Oryza sativa P0506B12.43-1 – RuvB-like helicase [A0A8J8YGS7]

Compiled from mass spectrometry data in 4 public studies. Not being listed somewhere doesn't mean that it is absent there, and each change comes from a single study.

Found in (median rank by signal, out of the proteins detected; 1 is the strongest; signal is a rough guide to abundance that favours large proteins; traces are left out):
• seedling — rank 1100 of 4200 (1 study)
• leaf — rank 1600 of 7500 (3 studies, 860 to 3300)
• seed — rank 3200 of 6000 (1 study)